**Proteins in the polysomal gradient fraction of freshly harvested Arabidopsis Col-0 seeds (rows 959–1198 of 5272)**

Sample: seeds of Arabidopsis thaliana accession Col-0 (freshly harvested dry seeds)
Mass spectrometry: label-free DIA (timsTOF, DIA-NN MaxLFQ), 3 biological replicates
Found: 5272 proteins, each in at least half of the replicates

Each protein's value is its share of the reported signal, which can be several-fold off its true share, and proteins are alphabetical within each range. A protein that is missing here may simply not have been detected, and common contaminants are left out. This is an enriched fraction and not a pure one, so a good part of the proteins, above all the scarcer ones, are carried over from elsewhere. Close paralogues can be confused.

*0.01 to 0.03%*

| gene | description | annotated in |
| --- | --- | --- |
| AAC2 | ADP,ATP carrier protein 2, mitochondrial | mitochondrion |
| AAE20 | Benzoate--CoA ligase, peroxisomal | peroxisome |
| ABCE2 | ABC transporter E family member 2 | membrane |
| ABH1 | Nuclear cap-binding protein subunit 1 | nucleus and cytoplasm |
| ACLA-2/ACLA-1 | ATP-citrate synthase alpha chain protein 2 | cytoplasm and cytosol |
| AHA9 | ATPase 9, plasma membrane-type | membrane |
| AILP1 | Aluminum induced protein with YGL and LRDR motifs |  |
| AKR4C8 | Aldo-keto reductase family 4 member C8 |  |
| ALDH6B2 | Methylmalonate-semialdehyde dehydrogenase [acylating], mitochondrial | mitochondrion |
| AP22.38 | G-protein coupled receptor |  |
| ARC6 | Protein ACCUMULATION AND REPLICATION OF CHLOROPLASTS 6, chloroplastic | plastid and chloroplast |
| ARD2/ARD3 | Acireductone dioxygenase 2 | cytoplasm and nucleus |
| ARF2-B/ARF1/ARF2-A | ADP-ribosylation factor 2-B | Golgi |
| ARF3 | ADP-ribosylation factor 3 | Golgi |
| ASD2 | Alpha-L-arabinofuranosidase 2 | secreted and extracellular space |
| ASN1 | Asparagine synthetase [glutamine-hydrolyzing] 1 |  |
| ASP2 | Aspartate aminotransferase, cytoplasmic isozyme 1 | cytoplasm |
| At1g21440 | At1g21440 |  |
| At1g22430 | Alcohol dehydrogenase-like 1 | cytoplasm |
| At1g25375 | Metallo-hydrolase/oxidoreductase superfamily protein |  |
| At1g29350 | RNA polymerase II degradation factor-like protein (DUF1296) |  |
| At1g33810 | Zinc finger/BTB domain protein |  |
| At1g53070 | Lectin-like protein At1g53070 | secreted and extracellular space |
| At1g60710 | Probable aldo-keto reductase 4 |  |
| At1g62000 | UPF0540 protein At1g62000 |  |
| At1g65020 | At1g65020 |  |
| At1g65900 | At1g65900/F12P19_7 |  |
| At1g74260 | Probable phosphoribosylformylglycinamidine synthase, chloroplastic/mitochondrial | plastid and chloroplast |
| At2g29300 | Tropinone reductase homolog At2g29300 |  |
| At2g31390 | Probable fructokinase-1 |  |
| At2g32040 | Folate-biopterin transporter 1, chloroplastic | plastid and chloroplast |
| At2g34460 | Uncharacterized protein At2g34460, chloroplastic | plastid and chloroplast |
| At2g40660 | Nucleic acid-binding, OB-fold-like protein |  |
| At2g41040 | Uncharacterized methyltransferase At2g41040, chloroplastic | plastid and chloroplast |
| At3g02880 | Probable inactive receptor kinase At3g02880 | membrane |
| At3g05190 | Branched-chain-amino-acid aminotransferase-like protein 1 |  |
| At3g05230 | Signal peptidase complex subunit 3A | endoplasmic reticulum |
| At3g08680 | Probable inactive receptor kinase At3g08680 | membrane |
| At3g12010 | C18orf8 |  |
| At3g13930 | Dihydrolipoyllysine-residue acetyltransferase component 2 of pyruvate dehydrogenase complex, mitochondrial | mitochondrion |
| At3g15090 | AT3g15090/K15M2_24 |  |
| At3g15180 | ARM repeat superfamily protein |  |
| At3g17130 | Plant invertase/pectin methylesterase inhibitor superfamily protein |  |
| At3g23300 | Probable methyltransferase PMT1 | Golgi |
| At3g25290 | Cytochrome b561 and DOMON domain-containing protein At3g25290 | membrane |
| At3g26720 | Alpha-mannosidase At3g26720 |  |
| At3g61260 | Uncharacterized protein At3g61260 | cell membrane |
| At3g62580 | Late embryogenesis abundant protein (LEA) family protein |  |
| At4g02340 | soluble epoxide hydrolase |  |
| At4g02580 | NADH dehydrogenase [ubiquinone] flavoprotein 2, mitochondrial | mitochondrion |
| At4g10320 | Isoleucine--tRNA ligase, cytoplasmic | cytoplasm and cytosol |
| At4g13360 | 3-hydroxyisobutyryl-CoA hydrolase-like protein 3, mitochondrial | mitochondrion |
| At4g20830 | Berberine bridge enzyme-like 19 | secreted and cell wall |
| At4g23500 | Pectin lyase-like superfamily protein |  |
| At4g26550 | Vesicle transport protein |  |
| At4g27450 | AT4g27450/F27G19_50 |  |
| At4g28300 | Formin-like protein (DUF1421) |  |
| At4g29490 | Xaa-Pro dipeptidase |  |
| At4g30600 | AT4g30600/F17I23_60 |  |
| At4g31490/At4g31480 | Coatomer subunit beta-2 | cytoplasm and Golgi |
| At4g33820 | Endo-1,4-beta-xylanase 5-like |  |
| At4g36210 | Transmembrane/coiled-coil protein (DUF726) |  |
| At5g06060 | Tropinone reductase homolog At5g06060 |  |
| At5g08530 | NADH dehydrogenase [ubiquinone] flavoprotein 1, mitochondrial | mitochondrion |
| At5g20655 | Vacuolar membrane protease |  |
| At5g20940 | beta-glucosidase |  |
| At5g45160 | Protein ROOT HAIR DEFECTIVE 3 homolog 2 | endoplasmic reticulum |
| At5g50170 | C2 and GRAM domain-containing protein At5g50170 | membrane |
| At5g58100 | Transmembrane protein |  |
| At5g61510 | Probable quinone oxidoreductase |  |
| At5g66090 | Cell wall integrity/stress response component |  |
| At5g66530 | glucose-6-phosphate 1-epimerase |  |
| ATJ2/ATJ3 | Chaperone protein dnaJ 2 | membrane |
| ATL6 | E3 ubiquitin-protein ligase ATL6 | membrane |
| atpE | ATP synthase epsilon chain, chloroplastic | plastid and chloroplast |
| CALS9 | Callose synthase 9 | cell membrane |
| CAM1/CAM4/CAM2/… | Calmodulin-1 | cytoplasm and cell membrane |
| CAP1 | Cyclase-associated protein 1 |  |
| CBSCBS2 | SNF1-related protein kinase regulatory subunit gamma-1-like |  |
| CCT4 | T-complex protein 1 subunit delta | cytoplasm |
| CCT7 | T-complex protein 1 subunit eta | cytoplasm |
| CDC48D | Cell division control protein 48 homolog D | nucleus and cytoplasm |
| CHC1 | Clathrin heavy chain 1 | cytoplasmic vesicle membrane and membrane |
| CHLP | Geranylgeranyl diphosphate reductase, chloroplastic | plastid and chloroplast |
| CLPP4 | ATP-dependent Clp protease proteolytic subunit 4, chloroplastic | plastid and chloroplast |
| CLPR4 | ATP-dependent Clp protease proteolytic subunit-related protein 4, chloroplastic | plastid and chloroplast |
| CPN60 | Chaperonin CPN60, mitochondrial | mitochondrion |
| CPN60B1/CPN60B2 | Chaperonin 60 subunit beta 1, chloroplastic | plastid and chloroplast |
| CRL1 | NAD(P)-binding Rossmann-fold superfamily protein |  |
| CYOP | Probable cytosolic oligopeptidase A | cytoplasm and cytosol |
| CYP20-1 | Peptidyl-prolyl cis-trans isomerase CYP20-1 | endoplasmic reticulum and secreted |
| CYP20-3 | Peptidyl-prolyl cis-trans isomerase CYP20-3, chloroplastic | plastid and chloroplast |
| CYP702A6 | Cytochrome P450, family 702, subfamily A, polypeptide 6 |  |
| CYP71B10 | Cytochrome P450 71B10 | membrane |
| CYP71B37 | Cytochrome P450 71B37 | membrane |
| CYP73A5 | Trans-cinnamate 4-monooxygenase | membrane |
| CYSC1 | Bifunctional L-3-cyanoalanine synthase/cysteine synthase C1, mitochondrial | mitochondrion |
| CYTB5-D | Cytochrome B5 isoform D | endoplasmic reticulum |
| DAA1 | P-loop containing nucleoside triphosphate hydrolases superfamily protein |  |
| DEK3 | DEK domain-containing chromatin-associated protein 3 | nucleus and nucleolus |
| DER2.2 | Derlin-2.2 | endoplasmic reticulum |
| DGAT1 | Diacylglycerol O-acyltransferase 1 | plastid and chloroplast |
| DL4005W | Dynein light chain |  |
| DREB2D | Dehydration-responsive element-binding protein 2D | nucleus |
| DTX13 | Protein DETOXIFICATION 13 | membrane |
| DWF5 | 7-dehydrocholesterol reductase | endoplasmic reticulum |
| E1-BETA-2/PDH-E1 BETA | Pyruvate dehydrogenase E1 component subunit beta-3, chloroplastic | plastid and chloroplast |
| EIF4A3 | Eukaryotic initiation factor 4A-III homolog | nucleus and nucleoplasm |
| EIF4B2 | Eukaryotic translation initiation factor 4B2 | nucleus |
| ERD7 | Protein EARLY-RESPONSIVE TO DEHYDRATION 7, chloroplastic | plastid and chloroplast |
| F18E5.200 | AT4g21580/F18E5_200 |  |
| F24K9.17 | Small nuclear ribonucleoprotein G |  |
| FLR1 | Leucine-rich repeat protein FLOR 1 | cytoplasm and nucleus |
| FTSH10 | ATP-dependent zinc metalloprotease FTSH 10, mitochondrial | mitochondrion |
| FUC95A | Alpha-L-fucosidase 2 | secreted and extracellular space |
| GDI2 | Guanosine nucleotide diphosphate dissociation inhibitor 2 |  |
| GDPDL3 | Glycerophosphodiester phosphodiesterase GDPDL3 | cell membrane |
| GET3A | ATPase GET3A | cytoplasm and cytosol |
| GLYI8 | Expressed protein |  |
| GNAT8 | GCN5-related N-acetyltransferase 8 | cytoplasm and nucleus |
| GPT2/GPT1 | Glucose-6-phosphate/phosphate translocator 2, chloroplastic | plastid and chloroplast |
| GRF2 | 14-3-3-like protein GF14 omega | nucleus and cytoplasm |
| GRF9 | 14-3-3-like protein GF14 mu | nucleus and cytoplasm |
| GRV2 | DnaJ homolog subfamily C GRV2 | endosome membrane |
| GSTT1 | Glutathione S-transferase T1 | nucleus and peroxisome |
| GULLO2 | L-gulonolactone oxidase 2 |  |
| HACL | 2-hydroxyacyl-CoA lyase |  |
| HDT2 | Histone deacetylase HDT2 | nucleus and nucleolus |
| HER2 | AT5g63620/MBK5_9 |  |
| HIPP26 | Heavy metal-associated isoprenylated plant protein 26 | nucleus and cell membrane |
| HON5 | At1g48620 |  |
| HRD1B | ERAD-associated E3 ubiquitin-protein ligase HRD1B | endoplasmic reticulum |
| HSP17.4B | 17.4 kDa class III heat shock protein | cytoplasm |
| HSP90-2 | Heat shock protein 90-2 | cytoplasm |
| HXK1 | Hexokinase-1 | mitochondrion and nucleus |
| HXK3 | Hexokinase-3 | mitochondrion |
| ILA | Protein ILITYHIA |  |
| IPS1/IPS2 | Inositol-3-phosphate synthase isozyme 1 | cytoplasm and cytosol |
| KIN12B | Kinesin-like protein KIN-12B | cytoplasm and cytoskeleton |
| LAP2 | Leucine aminopeptidase 2, chloroplastic | plastid and chloroplast |
| LFNR2 | Ferredoxin--NADP reductase, leaf isozyme 2, chloroplastic | plastid and chloroplast |
| LHCB1.3 | Chlorophyll a-b binding protein 1, chloroplastic | plastid and chloroplast |
| LKHA4 | Leucine aminopeptidase | cytoplasm |
| LYSA1/LYSA2 | Diaminopimelate decarboxylase 1, chloroplastic | plastid and chloroplast |
| MAB16.4 | Transmembrane protein |  |
| MCCA | Methylcrotonoyl-CoA carboxylase subunit alpha, mitochondrial | mitochondrion |
| MED24.18 | Thioredoxin family protein |  |
| MEE59 | AT4g37300/C7A10_60 |  |
| METK4 | S-adenosylmethionine synthase 4 | cytoplasm |
| MFP2 | Peroxisomal fatty acid beta-oxidation multifunctional protein MFP2 | glyoxysome and peroxisome |
| MJC20.20 | Dbj|BAA84809.1 |  |
| MSBP1 | Membrane steroid-binding protein 1 | cell membrane and endosome membrane |
| MSF3.15 | Signal recognition particle receptor subunit beta |  |
| MSI4 | WD-40 repeat-containing protein MSI4 | nucleus |
| MTK | Methylthioribose kinase |  |
| MUK11.15 | Nuclear transport factor 2 (NTF2) family protein |  |
| MUSE7 | 28 kDa heat/acid-stable phosphoprotein-like protein |  |
| MVD2/MVD1 | Diphosphomevalonate decarboxylase MVD2, peroxisomal | peroxisome |
| NAD7 | NADH dehydrogenase [ubiquinone] iron-sulfur protein 2 | mitochondrion |
| NAGLU | Alpha-N-acetylglucosaminidase |  |
| NAT5 | Nucleobase-ascorbate transporter 5 | membrane |
| NIT1 | Nitrilase 1 |  |
| NIT2 | Nitrilase 2 | cell membrane |
| NLP3 | Omega-amidase, chloroplastic | plastid and chloroplast |
| NRT2.7 | High affinity nitrate transporter 2.7 | vacuole |
| NTF2 | Nuclear transport factor 2 | cytoplasm and nucleus |
| OBL1 | Triacylglycerol lipase OBL1 | lipid droplet and membrane |
| OEP24B | Outer envelope pore protein 24B, chloroplastic | plastid and etioplast membrane |
| OEP80 | Outer envelope protein 80, chloroplastic | plastid and chloroplast |
| OVA9 | Glutamine--tRNA ligase, cytoplasmic | cytoplasm and cytosol |
| P4H4 | Probable prolyl 4-hydroxylase 4 | endoplasmic reticulum |
| PAC2/PAC1 | Putative proteasome subunit alpha type-4-B | cytoplasm and nucleus |
| PAP1 | Probable plastid-lipid-associated protein 1, chloroplastic | plastid and chloroplast |
| PAS1 | Peptidyl-prolyl cis-trans isomerase PASTICCINO1 | endoplasmic reticulum and cytoplasm |
| PAT24 | Protein S-acyltransferase 24 | Golgi and cytoplasmic vesicle membrane |
| PBB1/PBB2 | Proteasome subunit beta type-7-A | cytoplasm and nucleus |
| PBF1 | Proteasome subunit beta type-1 | cytoplasm and nucleus |
| PCK1 | Phosphoenolpyruvate carboxykinase (ATP) 1 | cytoplasm |
| PCNA/PCNA2 | Proliferating cellular nuclear antigen 1 | nucleus |
| PER36 | Peroxidase 36 | secreted |
| PEX22 | Peroxisome biogenesis protein 22 | peroxisome |
| PFP-BETA1 | Pyrophosphate--fructose 6-phosphate 1-phosphotransferase subunit beta 1 | cytoplasm |
| PGI1 | Glucose-6-phosphate isomerase 1, chloroplastic | plastid and chloroplast |
| PHOS32 | Universal stress protein PHOS32 | plastid and chloroplast |
| PIS2/PIS1 | Probable CDP-diacylglycerol--inositol 3-phosphatidyltransferase 2 | membrane |
| PLP3 | Patatin-like protein 3 | cytoplasm |
| PME59 | Probable pectinesterase/pectinesterase inhibitor 59 | secreted and cell wall |
| PPC1 | Phosphoenolpyruvate carboxylase 1 | cytoplasm |
| PREP1 | Presequence protease 1, chloroplastic/mitochondrial | plastid and chloroplast |
| PRP8A | Pre-mRNA-processing-splicing factor 8A | nucleus |
| PRXQ | Peroxiredoxin Q, chloroplastic | plastid and chloroplast |
| psaC | Photosystem I iron-sulfur center | plastid and chloroplast |
| PSAF | Photosystem I reaction center subunit III, chloroplastic | plastid and chloroplast |
| PSAT1 | Phosphoserine aminotransferase 1, chloroplastic | plastid and chloroplast |
| psbA | Photosystem II protein D1 | plastid and chloroplast |
| PTAC16 | Protein PLASTID TRANSCRIPTIONALLY ACTIVE 16, chloroplastic | plastid and chloroplast |
| PYRE-F | Uridine 5'-monophosphate synthase |  |
| QCR9 | Cytochrome b-c1 complex subunit 9, mitochondrial | mitochondrion |
| RABA5C/RABA5D | Ras-related protein RABA5c | Golgi and cell membrane |
| RAD52-2 | DNA repair RAD52-like protein 2, chloroplastic | plastid and chloroplast |
| RBCS-1B | Ribulose bisphosphate carboxylase small subunit 1B, chloroplastic | plastid and chloroplast |
| RCCR | Red chlorophyll catabolite reductase, chloroplastic | plastid and chloroplast |
| RD19D | Probable cysteine protease RD19D |  |
| RE | Protein RETICULATA, chloroplastic | plastid and chloroplast |
| RPL13D | Large ribosomal subunit protein eL13x |  |
| rpl14 | Large ribosomal subunit protein uL14c | plastid and chloroplast |
| RPL14A | Large ribosomal subunit protein eL14z |  |
| RPL24 | Large ribosomal subunit protein uL24c | plastid and chloroplast |
| RPL32A/RPL32B | Large ribosomal subunit protein eL32z |  |
| RPL35D | Large ribosomal subunit protein uL29w |  |
| RPN12A | 26S proteasome non-ATPase regulatory subunit 8 homolog A |  |
| RPN3A | 26S proteasome non-ATPase regulatory subunit 3 homolog A |  |
| RPS15AC/RPS15AA/RPS15AD | Small ribosomal subunit protein uS8y |  |
| RPS20B | Small ribosomal subunit protein uS10y |  |
| rps3 | Small ribosomal subunit protein uS3c | plastid and chloroplast |
| rps7-A | Small ribosomal subunit protein uS7cz/uS7cy | plastid and chloroplast |
| SAC1 | Phosphatidylinositol-3-phosphatase SAC1 | vacuole and Golgi |
| SCAMP4 | Secretory carrier-associated membrane protein 4 | cell membrane and cytoplasmic vesicle |
| SEC24B | Protein transport protein SEC24 B | cytoplasmic vesicle and copii-coated vesicle membrane |
| SEH | soluble epoxide hydrolase |  |
| SERGT1 | Peptidyl serine alpha-galactosyltransferase | endoplasmic reticulum |
| SLY1 | SEC1 family transport protein SLY1 |  |
| SRP19 | Signal recognition particle 19 kDa protein | cytoplasm and nucleus |
| SSL12 | Protein STRICTOSIDINE SYNTHASE-LIKE 12 | vacuole |
| SUC4 | Sucrose transport protein SUC4 | cell membrane |
| SYNC1 | Asparagine--tRNA ligase, cytoplasmic 1 | cytoplasm and cytosol |
| SYP121 | Syntaxin-121 | cell membrane and Golgi |
| TAT | Tyrosine aminotransferase |  |
| THI1 | Thiamine thiazole synthase, chloroplastic | plastid and chloroplast |
| TMK3 | Receptor-like kinase TMK3 | membrane |
| TOM40-1 | Mitochondrial import receptor subunit TOM40-1 | mitochondrion |
| TPLATE | Protein TPLATE | cytoplasm and cytoskeleton |
| TRAPPC3 | Trafficking protein particle complex subunit |  |
| TSN2 | Ribonuclease TUDOR 2 | cytoplasm and perinuclear region |
| UGGT | UDP-glucose:glycoprotein glucosyltransferase | endoplasmic reticulum |
| UP3 | Stress-response A/B barrel domain-containing protein UP3 | peroxisome |
| UPL1/UPL2 | E3 ubiquitin-protein ligase UPL1 |  |
| VEP1 | 3-oxo-Delta(4,5)-steroid 5-beta-reductase |  |
| VTI12 | Vesicle transport v-SNARE 12 | Golgi and prevacuolar compartment membrane |
| ZTP29 | Zinc transporter ZTP29 | endoplasmic reticulum |